Title: Pebp1 Phosphatidylethanolamine-binding protein 1 in Mus musculus (entries 1 to 299 of 598)

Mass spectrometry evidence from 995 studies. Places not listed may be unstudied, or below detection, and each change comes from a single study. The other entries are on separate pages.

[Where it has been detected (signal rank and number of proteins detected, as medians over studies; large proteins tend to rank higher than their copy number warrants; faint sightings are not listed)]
- sperm	rank 4 of 4200 (3 studies, 4 to 24)
- mini-oocytes	rank 21 of 6000 (1 study)
- testis	rank 32 of 5200 (9 studies, middle half 17 to 45)
- round spermatids	rank 38 of 6100 (2 studies, 29 to 46)
- CGR8 cells	rank 39 of 6000 (1 study)
- full-grown oocytes	rank 28 of 3200 (2 studies, 23 to 34)
- hippocampal CA pyramidal cell layer	rank 32 of 3800 (1 study)
- pancreatic islets	rank 39 of 5500 (7 studies, 21 to 390)
- MII oocytes	rank 34 of 3800 (4 studies, 19 to 51)
- late 2-cell embryo	rank 42 of 5200 (2 studies, 25 to 60)
- embryonic cerebral cortex	rank 47 of 6200 (2 studies, 28 to 66)
- dentate gyrus granule cell layer	rank 39 of 3700 (1 study)
- late 1-cell embryo	rank 49 of 5200 (2 studies, 36 to 62)
- 1-cell embryo	rank 33 of 2000 (2 studies, 30 to 36)
- 2-cell embryo	rank 34 of 1800 (2 studies, 25 to 42)
- morula	rank 40 of 2400 (4 studies, 18 to 120)
- neuroblastoma tumor	rank 73 of 8200 (2 studies, 66 to 80)
- 4-cell embryo	rank 34 of 1700 (4 studies, 28 to 92)
- cochlea	rank 30 of 1300 (1 study)
- 3T3-L1 adipocytes	rank 46 of 3000 (1 study)
- 8-cell embryo	rank 38 of 1900 (4 studies, 26 to 83)
- metaphase II oocytes	rank 36 of 1600 (1 study)
- brainstem	rank 66 of 5000 (2 studies, 51 to 82)
- ovary	rank 80 of 6900 (2 studies, 52 to 110)
- pancreatic beta cells	rank 50 of 2700 (2 studies, 28 to 73)
- corpus callosum	rank 72 of 5100 (2 studies, 63 to 80)
- oocytes	rank 45 of 2000 (9 studies, middle half 33 to 100)
- caudate putamen	rank 39 of 1500 (1 study)
- rectus femoris muscle	rank 54 of 2700 (1 study)
- astrocytes	rank 90 of 6800 (2 studies, 41 to 140)
- spermatocytes	rank 91 of 7000 (1 study)
- calvarial osteoblasts	rank 78 of 4800 (1 study)
- prostate	rank 62 of 3100 (2 studies, 61 to 64)
- C2C12 myotubes	rank 71 of 3800 (3 studies, 39 to 510)
- pancreatic cancer cells	rank 99 of 7100 (1 study)
- sciatic nerve	rank 88 of 5500 (6 studies, 58 to 280)
- Hepa 1-6 cells	rank 93 of 6100 (2 studies, 68 to 120)
- medial forebrain bundle	rank 46 of 1500 (1 study)
- ventral mesencephalon	rank 46 of 1500 (1 study)
- cortical cultures	rank 62 of 2700 (2 studies, 45 to 79)
- pluripotent stem cells	rank 100 of 7000 (1 study)
- cortex	rank 63 of 2500 (5 studies, 18 to 240)
- blastocyst	rank 82 of 4200 (5 studies, 56 to 250)
- reprogrammed hepatocytes	rank 79 of 3800 (1 study)
- hypothalamus	rank 82 of 3900 (9 studies, middle half 64 to 84)
- cortical cultures (Mus musculus with Human alphaherpesvirus 1)	rank 84 of 4100 (1 study)
- cortico-hippocampal neurons	rank 81 of 3800 (1 study)
- germinal vesicle oocytes	rank 82 of 3800 (2 studies, 42 to 120)
- cerebellum	rank 82 of 3500 (12 studies, middle half 46 to 120)
- renal proximal tubule cells	rank 64 of 2000 (1 study)
- oocytes and preimplantation embryos	rank 73 of 2600 (1 study)
- spinal cord	rank 82 of 3300 (6 studies, 29 to 130)
- hippocampus	rank 93 of 4100 (49 studies, middle half 47 to 160)
- brain interstitial fluid	rank 33 of 510 (1 study)
- brain	rank 100 of 4400 (47 studies, middle half 56 to 260)
- LSK hematopoietic stem and progenitor cells	rank 60 of 1500 (1 study)
- primary neurons	rank 110 of 5000 (2 studies, 65 to 160)
- nucleus accumbens	rank 64 of 1700 (4 studies, 31 to 160)
- small cell lung cancer cells	rank 120 of 5700 (1 study)
- thymus	rank 140 of 7800 (3 studies, 110 to 180)
- suprachiasmatic nucleus	rank 63 of 1500 (1 study)
- frontal cortex	rank 110 of 4200 (3 studies, 30 to 130)
- striatum	rank 110 of 4700 (11 studies, middle half 84 to 170)
- cortical neurons	rank 120 of 4900 (9 studies, middle half 77 to 130)
- cardiac outflow tract	rank 130 of 6200 (1 study)
- large intestine	rank 140 of 7300 (1 study)
- NCU10K cells	rank 100 of 3600 (1 study)
- cancer-associated fibroblasts	rank 130 of 5500 (1 study)
- LM3 cells	rank 130 of 5800 (1 study)
- motor cortex	rank 79 of 2100 (1 study)
- retina	rank 97 of 3100 (15 studies, middle half 60 to 210)
- mixed forebrain culture	rank 100 of 3300 (1 study)
- quadriceps muscle	rank 100 of 3100 (3 studies, 90 to 120)
- neocortex	rank 130 of 5100 (1 study)
- peripheral nerve	rank 100 of 2900 (1 study)
- hippocampal neurons	rank 160 of 7300 (2 studies, 99 to 230)
- neural retina	rank 150 of 6200 (2 studies, 60 to 240)
- gastrocnemius muscle	rank 92 of 2300 (8 studies, middle half 71 to 110)
- dorsal root ganglion	rank 180 of 7900 (3 studies, 96 to 300)
- olfactory bulb	rank 120 of 3600 (3 studies, 110 to 130)
- preMegE bone marrow progenitors	rank 130 of 4200 (1 study)
- preCFU-E bone marrow progenitors	rank 140 of 4400 (1 study)
- bEnd.3 cells	rank 150 of 5300 (2 studies, 53 to 250)
- hepatoma cells	rank 200 of 8600 (1 study)
- gonadal adipose tissue	rank 170 of 6400 (1 study)
- AML12 cells	rank 140 of 4100 (3 studies, 120 to 200)
- pre-B cells	rank 120 of 3000 (2 studies, 61 to 170)
- spleen T cells	rank 120 of 3300 (1 study)
- cerebral cortex	rank 140 of 4400 (16 studies, middle half 67 to 260)
- splenic CD4+ T cells	rank 89 of 1700 (1 study)
- cecum	rank 140 of 4200 (1 study)
- C2C12 myoblasts	rank 91 of 1700 (1 study)
- lung adenocarcinoma cells	rank 160 of 5500 (1 study)
- cortical projection neurons	rank 84 of 1400 (1 study)
- pericytes	rank 160 of 5000 (1 study)
- Pfa1 cells	rank 150 of 4100 (1 study)
- embryo	rank 170 of 5400 (2 studies, 32 to 310)
- muscle stem cells	rank 180 of 5900 (2 studies, 120 to 250)
- adipose tissue	rank 190 of 6500 (1 study)
- retinal progenitor cells	rank 160 of 4700 (1 study)
- lens fiber cells	rank 120 of 2300 (1 study)
- subcutaneous white adipose tissue	rank 190 of 6100 (3 studies, 160 to 210)
- Ba/F3 cells	rank 170 of 4900 (3 studies, 140 to 530)
- granulosa cells	rank 140 of 3200 (1 study)
- skeletal muscle	rank 140 of 3000 (18 studies, middle half 95 to 210)
- EpH4 cells	rank 110 of 1800 (1 study)
- Neuro-2a cells	rank 180 of 5200 (4 studies, 90 to 280)
- left ventricle	rank 170 of 4600 (7 studies, 100 to 400)
- brain endothelial cells	rank 140 of 3100 (7 studies, 49 to 500)
- microglia	rank 200 of 5600 (10 studies, middle half 160 to 400)
- NIH-3T3 cells	rank 180 of 4300 (9 studies, middle half 150 to 210)
- paw skin	rank 220 of 6900 (2 studies)
- midbrain	rank 190 of 5100 (1 study)
- somatosensory cortex	rank 43 of 250 (1 study)
- soleus muscle	rank 160 of 3500 (8 studies, middle half 120 to 180)
- Hoxb8 progenitor cells	rank 190 of 4800 (1 study)
- tibialis anterior muscle	rank 120 of 1900 (4 studies, 64 to 180)
- hippocampal slice culture	rank 120 of 1800 (1 study)
- iKras PDAC cells	rank 200 of 5100 (1 study)
- GT1-7 cells	rank 170 of 3700 (1 study)
- muscle-tendon junction	rank 170 of 3400 (1 study)
- cultured microglia	rank 240 of 7000 (1 study)
- IMG microglial cells	rank 250 of 7700 (2 studies, 240 to 260)
- seminal vesicle	rank 68 of 560 (1 study)
- extensor digitorum longus muscle	rank 170 of 3400 (2 studies, 130 to 200)
- ear dermis	rank 130 of 2000 (1 study)
- stomach	rank 260 of 7700 (3 studies, 190 to 370)
- peritoneal macrophages	rank 240 of 6800 (1 study)
- MPC3 cells	rank 150 of 2500 (1 study)
- embryonic fibroblasts	rank 210 of 5000 (25 studies, middle half 150 to 460)
- Paneth cells	rank 200 of 4600 (1 study)
- Paneth cells (Mus musculus with Salmonella enterica)	rank 200 of 4600 (1 study)
- forepaw	rank 180 of 3500 (1 study)
- CD4+ T cells	rank 240 of 6100 (9 studies, middle half 230 to 300)
- kidney	rank 220 of 4800 (28 studies, middle half 180 to 350)
- prefrontal cortex	rank 230 of 5600 (4 studies, 120 to 330)
- femur	rank 190 of 3700 (2 studies, 150 to 230)
- BV-2 cells	rank 240 of 6000 (5 studies, 75 to 600)
- RIL-175 cells	rank 140 of 1900 (1 study)
- lineage-negative bone marrow cells	rank 200 of 4000 (1 study)
- forebrain	rank 220 of 4700 (2 studies, 70 to 360)
- peritoneal mast cells	rank 220 of 4700 (1 study)
- epididymal white adipose tissue	rank 220 of 4800 (5 studies, 160 to 280)
- neural stem cells	rank 190 of 3600 (4 studies, 91 to 280)
- right ventricle	rank 220 of 4800 (4 studies, 150 to 290)
- medial prefrontal cortex	rank 160 of 2400 (1 study)
- BMA3.1A7 cells	rank 240 of 5500 (1 study)
- hematopoietic progenitor cells	rank 270 of 6600 (1 study)
- back skin	rank 200 of 3600 (1 study)
- neural progenitor cells	rank 170 of 2400 (3 studies, 92 to 320)
- bone marrow-derived macrophages (Mus musculus with Mycobacterium avium)	rank 160 of 2100 (1 study)
- inhibitory forebrain neurons	rank 210 of 3800 (1 study)
- somites	rank 300 of 7500 (1 study)
- heart infarct border zone	rank 190 of 2900 (1 study)
- mast cells	rank 280 of 6600 (1 study)
- intestinal organoids	rank 240 of 4600 (3 studies, 160 to 420)
- lens	rank 190 of 3100 (2 studies, 190 to 200)
- splenic red pulp macrophages	rank 280 of 6400 (1 study)
- CT26 cells	rank 160 of 2100 (1 study)
- heart	rank 200 of 3300 (39 studies, middle half 150 to 310)
- Purkinje cells	rank 180 of 2600 (1 study)
- heart left ventricle	rank 180 of 2500 (8 studies, middle half 170 to 350)
- jejunum	rank 240 of 4500 (4 studies, 100 to 380)
- C2C12 cells	rank 290 of 6100 (2 studies, 220 to 350)
- pelvis	rank 290 of 6100 (1 study)
- intestine	rank 290 of 6000 (4 studies, 200 to 1000)
- mammary tumor cells	rank 200 of 2800 (2 studies, 130 to 260)
- forearm bone	rank 300 of 6400 (1 study)
- spermatogonia	rank 290 of 5900 (2 studies, 140 to 440)
- plantaris muscle	rank 65 of 300 (1 study)
- glomerulus	rank 250 of 4200 (5 studies, 120 to 580)
- Hoxb8-derived macrophages	rank 270 of 5100 (2 studies, 260 to 290)
- head	rank 290 of 5800 (1 study)
- Renca cells	rank 120 of 920 (1 study)
- posterior presomitic mesoderm	rank 330 of 7400 (1 study)
- leukemia stem cells	rank 300 of 6100 (2 studies, 130 to 470)
- triceps brachii muscle	rank 180 of 2000 (1 study)
- aorta	rank 210 of 2800 (6 studies, 83 to 250)
- gonadal white adipocytes	rank 350 of 7600 (1 study)
- anterior presomitic mesoderm	rank 340 of 7500 (1 study)
- thalamus	rank 290 of 5200 (2 studies, 49 to 530)
- fetal liver HSPCs	rank 250 of 3800 (1 study)
- lung	rank 280 of 5000 (22 studies, middle half 200 to 450)
- small intestine	rank 290 of 5200 (3 studies, 200 to 350)
- γδT17 cells	rank 320 of 6100 (1 study)
- cytotoxic T cells	rank 330 of 6600 (5 studies, 310 to 400)
- primary hepatocytes	rank 300 of 4900 (2 studies, 42 to 550)
- embryonic stem cells	rank 300 of 4900 (26 studies, middle half 210 to 440)
- colon	rank 250 of 3400 (11 studies, middle half 210 to 320)
- RAW264.7 cells	rank 260 of 3800 (6 studies, 97 to 330)
- spleen	rank 330 of 6100 (13 studies, middle half 200 to 430)
- spinal cord stem cell cultures	rank 300 of 4900 (1 study)
- tendon	rank 240 of 3000 (2 studies, 220 to 260)
- kidney (Mus musculus with Mouse kidney parvovirus)	rank 200 of 2100 (1 study)
- pancreatic ductal adenocarcinoma xenograft (Homo sapiens with Mus musculus)	rank 230 of 2800 (1 study)
- circle of Willis	rank 280 of 4000 (1 study)
- marginal zone B cells	rank 310 of 4900 (1 study)
- kidney glomerulus	rank 420 of 8800 (1 study)
- splenic marginal zone B cells	rank 310 of 4900 (1 study)
- tail tendon	rank 220 of 2300 (1 study)
- rod photoreceptors	rank 150 of 1100 (1 study)
- saliva	rank 240 of 2700 (1 study)
- ventral tegmental area	rank 260 of 3200 (1 study)
- cortical neurons (Mus musculus with West Nile virus)	rank 320 of 4800 (1 study)
- podocytes	rank 340 of 5500 (2 studies, 150 to 540)
- macrophages	rank 350 of 5500 (2 studies, 280 to 410)
- CD8+ T cells	rank 380 of 6500 (15 studies, middle half 220 to 650)
- T cells	rank 340 of 5100 (4 studies, 200 to 920)
- blood progenitor cells	rank 430 of 8300 (1 study)
- small mesenteric artery	rank 160 of 1100 (1 study)
- nucleus pulposus	rank 310 of 4300 (1 study)
- liver	rank 320 of 4400 (98 studies, middle half 190 to 470)
- naive CD8+ T cells	rank 330 of 4700 (2 studies, 320 to 340)
- AML cells	rank 360 of 5600 (1 study)
- tear fluid	rank 170 of 1300 (2 studies, 150 to 200)
- lacrimal gland	rank 190 of 1500 (1 study)
- cultured hippocampal neurons	rank 320 of 4400 (1 study)
- activated B cells	rank 430 of 7800 (2 studies, 320 to 540)
- gastruloids	rank 350 of 5000 (1 study)
- cortical GFP-negative cells	rank 310 of 3900 (2 studies, 300 to 320)
- aortic root	rank 250 of 2400 (1 study)
- cardiomyocytes	rank 200 of 1600 (4 studies, 190 to 350)
- calvaria	rank 340 of 4600 (1 study)
- MIN6 cells	rank 380 of 5600 (2 studies, 290 to 470)
- spleen B cells	rank 390 of 5900 (2 studies, 310 to 480)
- Y1 cells	rank 300 of 3400 (1 study)
- kidney cortex	rank 220 of 1800 (1 study)
- sublingual gland	rank 330 of 3900 (1 study)
- MutuDC cells	rank 430 of 6400 (1 study)
- hippocampal graft (Homo sapiens with Mus musculus)	rank 480 of 7600 (1 study)
- thoracic aorta	rank 360 of 4400 (2 studies, 310 to 410)
- peritoneal exudate cells	rank 380 of 4700 (1 study)
- gonadal white adipose tissue	rank 180 of 1000 (1 study)
- bone marrow pro/pre-B cells	rank 360 of 4200 (1 study)
- activated T cells	rank 260 of 2300 (1 study)
- kidney abscess (Mus musculus with Staphylococcus aureus)	rank 250 of 2100 (1 study)
- natural killer cells	rank 370 of 4600 (2 studies, 180 to 560)
- skin fibroblasts	rank 400 of 5400 (1 study)
- cerebrospinal fluid	rank 170 of 900 (8 studies, middle half 150 to 180)
- colonic mucus	rank 220 of 1500 (1 study)
- hepatocytes	rank 340 of 3600 (6 studies, 12 to 1800)
- back skin dermis	rank 250 of 1900 (1 study)
- mIMCD-3 cells	rank 410 of 5100 (2 studies, 350 to 470)
- brown adipose tissue	rank 360 of 3800 (12 studies, middle half 230 to 520)
- intestinal epithelial cells	rank 500 of 7300 (1 study)
- visceral adipose tissue	rank 470 of 6300 (2 studies, 95 to 840)
- primary myoblasts	rank 420 of 5000 (2 studies, 180 to 660)
- naive CD4+ T cells	rank 290 of 2300 (2 studies, 190 to 380)
- abscess interface (Mus musculus with Staphylococcus aureus)	rank 280 of 2200 (1 study)
- bone marrow-derived macrophages	rank 360 of 3600 (13 studies, middle half 300 to 650)
- submandibular gland	rank 380 of 3900 (1 study)
- hematopoietic stem cells	rank 240 of 1500 (3 studies, 75 to 260)
- embryo head	rank 540 of 7400 (1 study)
- type II pneumocytes	rank 260 of 1600 (1 study)
- flexor digitorum brevis muscle	rank 260 of 1700 (1 study)
- spinal cord neural stem cells	rank 480 of 5400 (1 study)
- pancreatic epithelial cells	rank 480 of 5400 (1 study)
- pancreas	rank 460 of 4800 (4 studies, 310 to 600)
- immortalized bone marrow-derived macrophages	rank 440 of 4400 (5 studies, 180 to 610)
- aortic arch	rank 290 of 1900 (2 studies, 240 to 350)
- amniotic fluid	rank 150 of 530 (1 study)
- bone marrow stromal cells	rank 190 of 800 (1 study)
- diaphragm	rank 540 of 6100 (1 study)
- cornea	rank 200 of 880 (1 study)
- Hoxb8-derived neutrophils	rank 440 of 3900 (1 study)
- bone marrow inflammatory monocytes	rank 570 of 6700 (1 study)
- RAW264.7 cells (Mus musculus with Streptococcus suis)	rank 370 of 2800 (1 study)
- liver sinusoidal endothelial cells	rank 570 of 6500 (1 study)
- colon crypt stem cells	rank 280 of 1600 (1 study)
- glomeruli	rank 710 of 9700 (1 study)
- pancreatic cancer organoids	rank 510 of 5100 (1 study)
- lung tumor-derived cells	rank 310 of 1800 (1 study)
- lung neutrophils	rank 460 of 4000 (2 studies, 450 to 470)
- cornea (Mus musculus with Homo sapiens)	rank 210 of 830 (1 study)
- muscle	rank 440 of 3500 (3 studies, 190 to 440)
- MEF cells	rank 540 of 5100 (1 study)
- bone marrow	rank 390 of 2600 (5 studies, 210 to 490)
- E0771 cells	rank 590 of 6000 (1 study)
- cortical astrocytes	rank 480 of 3900 (2 studies, 36 to 930)
- osteoclasts	rank 460 of 3400 (1 study)
- alveolar macrophages	rank 510 of 4000 (1 study)
- J774A.1 cells	rank 620 of 5900 (1 study)
- kidney tubules	rank 630 of 6100 (2 studies, 410 to 860)
- lung fibroblasts	rank 690 of 7100 (1 study)
- distal colon	rank 640 of 6000 (1 study)
- kidney medullary cells	rank 540 of 4200 (1 study)
- preosteoclasts	rank 640 of 5600 (1 study)
- proximal colon	rank 660 of 5900 (1 study)
- skin	rank 450 of 2600 (4 studies, 160 to 520)
- colon absorptive progenitor cells	rank 360 of 1600 (1 study)
- embryonic heart ventricle	rank 200 of 500 (1 study)
- fibroblasts	rank 710 of 6400 (2 studies, 290 to 1100)
- subcutaneous adipose tissue	rank 710 of 6200 (2 studies, 320 to 1100)
- myeloid-derived suppressor cells	rank 170 of 340 (1 study)
- bone marrow monocytes	rank 590 of 4100 (1 study)
- intestinal juice	rank 180 of 360 (1 study)
- colon tuft cells	rank 270 of 830 (1 study)
- intestinal dendritic cells	rank 230 of 580 (1 study)
- colon secretory progenitor cells	rank 320 of 1100 (1 study)